== Escherichia coli flgM – Negative regulator of flagellin synthesis ==

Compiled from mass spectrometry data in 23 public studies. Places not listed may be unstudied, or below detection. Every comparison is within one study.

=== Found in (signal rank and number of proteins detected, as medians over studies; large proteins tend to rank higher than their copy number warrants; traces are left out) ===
cultured cells: rank 920 of 2200 (17 studies, middle half 490 to 1200)
biofilm: rank 1200 of 2100 (2 studies, 1100 to 1300)

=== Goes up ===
Escherichia coli ATCC 25922 grown to early stationary phase in Mueller-Hinton broth; nitroxoline-resistant mutant M7 vs wild type: 2.1x (n=4)
Escherichia coli BW25113 cells grown in M9 minimal medium; argR deletion vs wild type, both in glucose: 2.3x (n=3)

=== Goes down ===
Escherichia coli MG1655 cultures; CP4-57 prophage deletion vs wild type, mid-log in LB: 1.6x (n=3)
Escherichia coli MG1655 cultures; ssrA deletion vs wild type, mid-log in LB: 1.8x (n=3)
Escherichia coli W3110 Δrha cells carrying a rhamnose-inducible expression vector, grown in LB; periplasmic hGH production (Hbp signal peptide) vs empty vector: quantified only in empty vector (n=3)
Escherichia coli W3110 Δrha cells carrying a rhamnose-inducible expression vector, grown in LB; periplasmic hGH production (PhoA signal peptide) vs empty vector: quantified only in empty vector (n=3)
Escherichia coli ATCC 25922 grown to early stationary phase in Mueller-Hinton broth; nitroxoline-resistant mutant M1 vs wild type: 4.2x (n=4)
Escherichia coli ATCC 25922 grown to early stationary phase in Mueller-Hinton broth; nitroxoline-resistant mutant M10 vs wild type: 3.6x (n=4)
Escherichia coli clinical isolate 3 cultured to early stationary phase; cystobactamid-resistant mutant vs wild type: 1.7x (n=4)
Escherichia coli BW25113 cells grown in Mueller Hinton broth, exponential phase; tolC ybjP double deletion vs wild type, exponential phase: 7.2x (n=3)
Escherichia coli BW25113 cells grown in Mueller Hinton broth, stationary phase; tolC ybjP double deletion vs wild type, stationary phase: 13x (n=3)
soluble fraction of E. coli delta metC cells grown in minimal medium to stationary phase; Resc4 expression vs natural metC expression: quantified only in metC soluble (n=3)